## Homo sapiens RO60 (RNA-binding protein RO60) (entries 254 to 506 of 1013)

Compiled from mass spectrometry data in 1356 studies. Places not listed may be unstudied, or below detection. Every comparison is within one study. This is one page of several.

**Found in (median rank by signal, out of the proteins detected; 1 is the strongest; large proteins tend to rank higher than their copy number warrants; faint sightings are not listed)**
A549 cells (Homo sapiens with Human adenovirus C serotype 5) — rank 1000 of 5600 (1 study)
valve interstitial cells — rank 1200 of 7600 (1 study)
telencephalic organoids — rank 1000 of 5900 (1 study)
HAP1 cells — rank 1100 of 7000 (12 studies, middle half 960 to 1400)
pelvis bone marrow — rank 1000 of 5500 (1 study)
lung microvascular endothelial cells — rank 930 of 4600 (1 study)
NCI-H1568 cells — rank 1200 of 7200 (1 study)
thoracic aorta — rank 1100 of 6800 (1 study)
MM.1S cells — rank 1000 of 5600 (8 studies, middle half 840 to 1300)
SCC13 cells — rank 920 of 4400 (1 study)
mesenchymal stem cells — rank 1100 of 6300 (3 studies, 980 to 1800)
DAOY cells — rank 1100 of 5900 (2 studies, 930 to 1200)
MM6 cells — rank 1100 of 5900 (1 study)
T24 cells — rank 1100 of 6400 (2 studies, 1000 to 1200)
cultured cancer cells — rank 1300 of 8300 (1 study)
luminal progenitor cells — rank 1100 of 5800 (1 study)
peripheral blood mononuclear cells — rank 1100 of 5900 (5 studies, 790 to 1500)
NCI-H292 cells — rank 630 of 2000 (1 study)
BE(2)-C cells — rank 1000 of 5400 (2 studies, 640 to 1400)
KG-1 cells — rank 1100 of 6000 (1 study)
VCaP cells — rank 1100 of 6300 (2 studies, 850 to 1400)
HaCaT cells (Homo sapiens with Human alphaherpesvirus 1) — rank 1100 of 5800 (1 study)
hepatocyte-like cells — rank 800 of 3300 (1 study)
SaOS-2 cells — rank 1000 of 5400 (2 studies, 790 to 1300)
HMy2.C1R cells — rank 1200 of 7700 (1 study)
neuroepithelial stem cells — rank 800 of 3200 (1 study)
meningioma — rank 660 of 2100 (1 study)
embryonic stem cells — rank 1200 of 7200 (5 studies, 710 to 1800)
JeKo-1 cells — rank 1100 of 5500 (1 study)
lung tumor — rank 980 of 4700 (5 studies, 630 to 1100)
LS1034 cells — rank 1300 of 7900 (1 study)
meibomian gland carcinoma cells — rank 880 of 3800 (1 study)
high-grade glioma — rank 840 of 3500 (2 studies, 480 to 1200)
bone marrow mesenchymal stromal cells — rank 1000 of 4800 (2 studies, 920 to 1100)
SNU-C5 cells (Homo sapiens with Escherichia coli) — rank 1400 of 9100 (1 study)
KCNR cells — rank 1300 of 8700 (1 study)
B-ALL cells — rank 620 of 1800 (1 study)
cardiac fibroblasts — rank 820 of 3200 (2 studies, 770 to 870)
fibroblasts — rank 1200 of 6800 (5 studies, 650 to 2000)
QH cells — rank 870 of 3500 (1 study)
GAMG cells — rank 1200 of 7000 (2 studies, 830 to 1600)
SIG-M5 cells — rank 1100 of 5800 (1 study)
skin organoid epidermis — rank 1200 of 7100 (1 study)
SiHa cells (Homo sapiens with Human papillomavirus type 16) — rank 920 of 3900 (1 study)
OCI cells — rank 790 of 2900 (1 study)
induced hepatocytes — rank 1100 of 5900 (1 study)
SK-MEL-28 cells — rank 1200 of 7000 (2 studies, 950 to 1500)
pelvis — rank 1100 of 5400 (1 study)
Huh7 cells (Homo sapiens with SARS coronavirus) — rank 1200 of 6500 (1 study)
BJ fibroblasts — rank 740 of 2500 (1 study)
Panc 10.05 cells — rank 1100 of 5500 (1 study)
liver spheroids — rank 1100 of 5900 (1 study)
astrocytes — rank 940 of 4000 (3 studies, 470 to 950)
thyroid gland — rank 940 of 4000 (3 studies, 930 to 1400)
DKFZ-BT40 cells — rank 1100 of 5600 (1 study)
skin-derived mast cells — rank 960 of 4100 (1 study)
Kasumi-1 cells — rank 1100 of 5000 (2 studies, 900 to 1200)
kidney tubulointerstitium — rank 1200 of 6800 (1 study)
Ewing sarcoma cells — rank 1300 of 7300 (1 study)
BJ-5ta cells — rank 1200 of 6400 (1 study)
IMR-90 cells — rank 1300 of 7500 (1 study)
induced pluripotent stem cells — rank 1300 of 7000 (20 studies, middle half 1100 to 1400)
Mast97 cells — rank 1400 of 8700 (1 study)
epidermis of skin equivalent — rank 920 of 3700 (1 study)
dermal fibroblasts — rank 1100 of 5300 (10 studies, middle half 960 to 1400)
glioblastoma — rank 890 of 3400 (6 studies, 510 to 1600)
lens — rank 480 of 980 (1 study)
HCT116 cells — rank 1100 of 5300 (33 studies, middle half 890 to 1300)
epidermis — rank 760 of 2400 (2 studies, 570 to 940)
MIA PaCa-2 cells — rank 1200 of 5600 (10 studies, middle half 860 to 1500)
cholangiocytes — rank 1300 of 7500 (1 study)
HEK293 cells — rank 1200 of 5700 (50 studies, middle half 890 to 1600)
thymus — rank 860 of 3100 (1 study)
iPSC-derived midbrain dopaminergic neurons — rank 1300 of 6800 (2 studies, 1000 to 1500)
MO3.13 cells — rank 870 of 3200 (1 study)
hepatic progenitor cells — rank 900 of 3400 (1 study)
MCF10A cells — rank 1200 of 5600 (9 studies, middle half 960 to 1400)
monocyte-derived mature dendritic cells (Homo sapiens with Human alphaherpesvirus 1) — rank 970 of 3900 (1 study)
aortic smooth muscle cells — rank 1100 of 5300 (1 study)
dermal lymphatic endothelial cells — rank 1100 of 4600 (1 study)
EOL-1 cells — rank 1200 of 5900 (1 study)
RPE1 cells — rank 970 of 3800 (4 studies, 800 to 1300)
N/TERT keratinocytes — rank 1100 of 4700 (1 study)
Patu-T cells — rank 820 of 2800 (1 study)
T47D cells — rank 1000 of 4300 (8 studies, middle half 930 to 1300)
SK-N-SH cells (Homo sapiens with West Nile virus) — rank 890 of 3200 (1 study)
conventional CD4+ T cells — rank 860 of 3000 (1 study)
peripheral blood leukocytes — rank 1000 of 4100 (1 study)
umbilical vein endothelial cells — rank 1200 of 5400 (5 studies, 1000 to 1800)
peripheral blood AML blasts — rank 1200 of 5500 (1 study)
regulatory T cells — rank 880 of 3100 (1 study)
reticulocytes — rank 540 of 1200 (1 study)
SK-BR-3 cells — rank 1200 of 5600 (3 studies, 760 to 2600)
KM12C cells — rank 1300 of 6800 (1 study)
AML blasts — rank 1200 of 5800 (2 studies, 1100 to 1300)
adipose tissue mast cells — rank 860 of 3000 (1 study)
right atrium — rank 1200 of 5200 (2 studies, 1100 to 1200)
SNU-C5 cells — rank 1400 of 8000 (1 study)
bronchoalveolar lavage fluid — rank 900 of 3200 (2 studies, 180 to 1600)
KM12SM cells — rank 1300 of 6700 (1 study)
MV4-11 cells — rank 1300 of 6700 (5 studies, 1200 to 2200)
cytotrophoblast progenitor cells — rank 870 of 2900 (1 study)
monocyte-derived mature dendritic cells (Homo sapiens with Human alphaherpesvirus 2) — rank 1000 of 3900 (1 study)
A2780 cells — rank 1300 of 6100 (4 studies, 900 to 1500)
N/TERT-1 keratinocytes — rank 1300 of 6900 (1 study)
left atrium — rank 1200 of 5300 (1 study)
ovarian tumor — rank 1400 of 7300 (3 studies, 990 to 2000)
air-liquid interface bronchial epithelial cultures (Homo sapiens with Rhinovirus C) — rank 710 of 1900 (1 study)
SD-1 cells — rank 1200 of 5700 (1 study)
podocytes — rank 840 of 2700 (2 studies, 700 to 980)
HCT-15 cells — rank 1200 of 5400 (1 study)
brain microvascular endothelial cells — rank 1200 of 5300 (3 studies, 1100 to 2200)
hippocampal graft (Homo sapiens with Mus musculus) — rank 1400 of 7600 (1 study)
breast — rank 840 of 2600 (5 studies, 720 to 1700)
BEAS-2B cells — rank 1200 of 5100 (2 studies, 1000 to 1300)
MAST109 cells — rank 1500 of 8700 (1 study)
bronchial epithelial cells — rank 1100 of 4600 (2 studies, 940 to 1300)
Mono-Mac-6 cells — rank 1300 of 6000 (1 study)
internal thoracic artery endothelial cells — rank 900 of 3000 (1 study)
A549 cells — rank 1300 of 6300 (28 studies, middle half 1100 to 1500)
intestinal organoid monolayers (Homo sapiens with microbial community) — rank 1300 of 6300 (1 study)
prostate cancer cells — rank 1500 of 8400 (2 studies, 590 to 2400)
EGI-1 cells — rank 1300 of 5800 (1 study)
PLB-985 cells — rank 1300 of 5900 (1 study)
skin — rank 890 of 2900 (11 studies, middle half 730 to 1100)
RS4;11 cells — rank 1300 of 5800 (1 study)
hematopoietic stem cells — rank 980 of 3500 (1 study)
oral squamous cell carcinoma — rank 1100 of 4600 (1 study)
U937 cells — rank 1300 of 5800 (5 studies, 790 to 1600)
HFF-1 cells (Homo sapiens with Human betaherpesvirus 5) — rank 1200 of 5100 (1 study)
CD8+ T cells — rank 860 of 2600 (3 studies, 720 to 980)
trophectoderm-like cells — rank 1600 of 8600 (1 study)
BLM cells — rank 1500 of 7700 (1 study)
HFF-1 cells — rank 1200 of 4700 (4 studies, 1100 to 1300)
SK-OV-3 cells — rank 1200 of 4800 (3 studies, 940 to 2000)
Panc-1 cells — rank 1300 of 5900 (7 studies, 840 to 1700)
U251 cells — rank 1200 of 5400 (3 studies, 1200 to 1600)
C-28/I2 cells — rank 1000 of 3800 (1 study)
Calu-3 cells — rank 1500 of 7400 (2 studies, 1200 to 1700)
leukemic stem/progenitor cells — rank 1500 of 7800 (1 study)
pancreatic stellate cells — rank 890 of 2800 (2 studies, 670 to 1100)
HepAD38 cells — rank 1100 of 4400 (1 study)
A549-hACE2 cells — rank 1400 of 6700 (1 study)
Burkitt lymphoma tumor — rank 1200 of 4900 (1 study)
endothelial colony forming cells — rank 1600 of 8300 (1 study)
HPNE cells — rank 1200 of 4900 (1 study)
vertebra — rank 1300 of 5700 (1 study)
H460 cells — rank 1200 of 4800 (2 studies, 720 to 1700)
bladder cancer cell lines — rank 1200 of 4900 (1 study)
iPSC-derived cardiomyocytes — rank 1200 of 4600 (8 studies, middle half 780 to 1400)
pancreatic cancer cells — rank 1400 of 6300 (3 studies, 870 to 1600)
mature monocyte-derived dendritic cells (Homo sapiens with human herpesvirus 2) — rank 1100 of 3800 (1 study)
CD4+ CAR-T cells — rank 1200 of 5100 (1 study)
stratum corneum — rank 1000 of 3500 (1 study)
cortical neurons — rank 810 of 2200 (1 study)
SUM159PT cells — rank 1300 of 5600 (5 studies, 780 to 1400)
SK-N-SH cells (Homo sapiens with Japanese encephalitis virus) — rank 990 of 3200 (1 study)
HCCLM3 cells — rank 1300 of 5800 (1 study)
skin mast cells — rank 940 of 2900 (1 study)
bone marrow plasma cells — rank 1200 of 4900 (2 studies, 1100 to 1400)
lymphoblastoid cells — rank 1100 of 3600 (2 studies, 740 to 1400)
paraganglioma — rank 1000 of 3500 (1 study)
Hs 578T cells — rank 1300 of 5600 (2 studies, 1100 to 1500)
MCF7 cells — rank 1200 of 4400 (34 studies, middle half 850 to 1400)
DU145 cells — rank 1400 of 6200 (2 studies, 1000 to 1700)
NCI-H2030 cells — rank 1300 of 5600 (2 studies, 1300 to 1400)
SK-N-SH cells — rank 1000 of 3300 (1 study)
monocyte-derived mature dendritic cells — rank 1100 of 3900 (1 study)
lung — rank 1000 of 3200 (10 studies, middle half 930 to 1500)
MOLM-13 cells — rank 1200 of 4800 (4 studies, 580 to 1400)
SKM-1 cells — rank 1400 of 6000 (1 study)
A-498 cells — rank 1300 of 5300 (2 studies, 910 to 1700)
PL-21 cells — rank 1300 of 5700 (1 study)
dental pulp stem cells — rank 1200 of 4400 (1 study)
H9 embryonic stem cells — rank 1200 of 4600 (1 study)
cortical plate — rank 900 of 2600 (1 study)
A549-hACE2 cells (Homo sapiens with Severe acute respiratory syndrome coronavirus 2) — rank 1500 of 6700 (1 study)
coronary artery smooth muscle cells — rank 1100 of 3600 (2 studies, 850 to 1300)
DKFZ-BT66 cells — rank 1300 of 5700 (1 study)
HaCaT cells — rank 1200 of 4900 (6 studies, 990 to 1500)
H1792 cells — rank 960 of 2900 (1 study)
saliva — rank 570 of 1000 (1 study)
skeletal muscle myotubes — rank 1000 of 3400 (2 studies, 640 to 1400)
KBM-7 cells — rank 1600 of 7500 (1 study)
iPSC-derived neural stem cells (Homo sapiens with Dengue virus) — rank 690 of 1500 (1 study)
pluripotent stem cells — rank 1300 of 5600 (1 study)
iPSC-derived cardioids — rank 1200 of 4600 (1 study)
MelJuSo cells — rank 1300 of 5000 (2 studies, 1200 to 1300)
Jurkat cells — rank 1400 of 5900 (18 studies, middle half 1200 to 1600)
frontal lobe — rank 980 of 3000 (1 study)
uterine fluid — rank 890 of 2400 (1 study)
mobilized peripheral blood CD34+ cells — rank 1600 of 8300 (1 study)
H292 cells — rank 740 of 1700 (1 study)
iris — rank 960 of 2800 (1 study)
glomeruli — rank 1100 of 3800 (2 studies)
iPSC-derived neural stem cells — rank 700 of 1500 (1 study)
dermal microvascular endothelial cells — rank 1500 of 6700 (2 studies, 800 to 2200)
craniopharyngioma — rank 1100 of 3600 (1 study)
22Rv1 cells — rank 1300 of 5100 (8 studies, middle half 820 to 1500)
SK-MEL-239 cells — rank 1200 of 4700 (1 study)
olfactory mucosa — rank 1100 of 3300 (1 study)
iPSC-derived cardiac cells — rank 1500 of 6800 (1 study)
BT-20 cells — rank 1400 of 6000 (2 studies, 1400 to 1500)
OMM2.3 cells — rank 1100 of 3300 (1 study)
HT-1080 cells — rank 1300 of 5000 (5 studies, 930 to 1900)
C1R cells — rank 870 of 2200 (1 study)
NBL-S cells — rank 1200 of 3900 (1 study)
pancreas — rank 1200 of 4500 (5 studies, 1200 to 1500)
mature monocyte-derived dendritic cells (Homo sapiens with human herpesvirus 1) — rank 1100 of 3800 (1 study)
HFF-1 cells (Homo sapiens with Monkeypox virus) — rank 1000 of 3000 (1 study)
keratinocytes — rank 1200 of 4100 (6 studies, 870 to 1700)
HT-29 cells — rank 1600 of 7100 (6 studies, 1400 to 2200)
uterosacral ligament — rank 550 of 870 (1 study)
CD34+ bone marrow cells — rank 1200 of 4100 (1 study)
prostate tumor xenograft — rank 730 of 1500 (1 study)
stem cell-derived islets — rank 1300 of 4700 (1 study)
AC16 cells — rank 1500 of 6500 (2 studies, 900 to 2100)
1BR3-hTERT cells — rank 1600 of 7400 (1 study)
NCI-H1975 cells — rank 1400 of 5500 (2 studies, 1300 to 1500)
KG-1a cells — rank 1500 of 6000 (1 study)
MDA-MB-231 cells — rank 1300 of 4600 (36 studies, middle half 950 to 1400)
A431 cells — rank 1500 of 6200 (4 studies, 1400 to 3100)
iPSC-derived neural stem cells (Homo sapiens with Zika virus) — rank 730 of 1500 (1 study)
endometrium — rank 1200 of 4000 (1 study)
OCI-AML5 cells — rank 1500 of 5900 (1 study)
SKOV3-IP1 cells — rank 1500 of 6300 (1 study)
mature monocyte-derived dendritic cells — rank 1200 of 3800 (1 study)
hESC-derived organoids — rank 1600 of 7200 (1 study)
gastric cancer cell lines — rank 1700 of 7500 (1 study)
olfactory bulb — rank 1100 of 3000 (2 studies, 1000 to 1100)
CD4+ T cells — rank 1700 of 7700 (3 studies, 890 to 4400)
OE19 cells — rank 1100 of 3200 (1 study)
kidney — rank 1200 of 3600 (6 studies, 1000 to 1200)
A549 cells (Homo sapiens with Influenza A virus) — rank 1600 of 7100 (4 studies, 1200 to 1800)
acute myeloid leukemia cells — rank 1300 of 4300 (1 study)
hCMEC/D3 cells — rank 1400 of 5500 (2 studies, 390 to 2500)
gingival fibroblasts (Homo sapiens with Human alphaherpesvirus 1) — rank 1400 of 5200 (1 study)
adrenal gland — rank 1500 of 6300 (3 studies, 960 to 1600)
OCI-AML3 cells — rank 1300 of 4300 (3 studies, 930 to 2700)
skull — rank 1400 of 5100 (1 study)
ovary — rank 1200 of 3600 (2 studies, 1100 to 1200)
bone marrow reticulocytes — rank 820 of 1700 (1 study)
MDA-MB-468 cells — rank 1500 of 5600 (5 studies, 790 to 1700)
DLD-1 cells — rank 1300 of 4200 (8 studies, middle half 1100 to 1600)
KM12 cells — rank 1500 of 5500 (2 studies, 820 to 2100)
3D bone model — rank 1100 of 3300 (1 study)
H441 cells — rank 1700 of 7600 (3 studies, 1300 to 1800)
PC-3 cells — rank 1500 of 5800 (10 studies, middle half 1300 to 2200)
tear fluid — rank 1100 of 3100 (4 studies, 760 to 1400)
foreskin fibroblasts — rank 1100 of 3000 (3 studies, 760 to 1200)
brainstem organoids — rank 1100 of 3000 (1 study)
lung alveoli — rank 820 of 1700 (1 study)
NCI-H838 cells — rank 1100 of 3100 (1 study)